Title: Slc50a1, Sugar transporter SWEET1, Mus musculus

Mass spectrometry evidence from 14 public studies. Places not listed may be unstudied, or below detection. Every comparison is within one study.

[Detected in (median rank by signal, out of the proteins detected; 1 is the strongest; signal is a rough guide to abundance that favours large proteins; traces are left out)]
* granulosa cells | #1400 of 3200 (1 study)
* colon | #3000 of 9400 (2 studies, 2600 to 3500)
* small intestine | #3700 of 6900 (1 study)
* intestinal epithelial cells | #3900 of 7300 (1 study)
* proximal colon | #3600 of 5900 (1 study)
* spleen | #5500 of 8200 (2 studies, 5300 to 5700)

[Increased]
* splenic follicular B cells from mice, sorted and activated in culture with anti-IgM and IL-4 for 24 h; Myc knockout vs control: 2.6-fold (n=3)
* primary CD4+ T cells from mice transduced with an empty vector; CD3/CD28 activation for 48 h vs non-stimulated, empty vector: 2.1-fold (n=4)
* CD8+ T cells from wild-type mice; CD3/CD28 stimulation for 48 h vs not stimulated, Foxk1 knockout: 1.9-fold (n=4)
* mouse EPP2 pancreatic cancer cells with doxycycline-induced Cas9; Elp3 knockout vs control, both DMSO: 1.7-fold (n=5)
* mouse EPP2 pancreatic cancer cells with doxycycline-induced Cas9; 50 nM rapamycin (40 h) vs DMSO in control cells: 1.6-fold (n=5)
* mouse EPP2 pancreatic cancer cells with doxycycline-induced Cas9; 50 nM rapamycin (40 h) vs DMSO in Ctu1 knockout cells: 1.9-fold (n=5)

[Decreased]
* splenic CD23+ B cells from mice, purified and stimulated in vitro; TLR9 ligand added vs none, in wild-type B cells stimulated with anti-IgM and anti-CD40: 1.3-fold (n=4)
* B cells purified from lymph nodes of adult C57BL/6 mice; anti-IgM + anti-CD40 (40 h) vs naive: 4.6-fold (n=3)
* B cells purified from lymph nodes of adult C57BL/6 mice; anti-IgM + anti-CD40 + IL-4 (40 h) vs naive: 2.3-fold (n=3)
* immortalized mouse macrophages (wild type); LPS (6 h) vs untreated: 7.5-fold (n=3)
* immortalized mouse macrophages with CRISPR MARCKS knockout; LPS (6 h) vs untreated, in MARCKS knockout cells: 7.7-fold (n=3)
* immortalized mouse macrophages with CRISPR MARCKS knockout; LPS (24 h) vs untreated, in MARCKS knockout cells: 5.9-fold (n=3)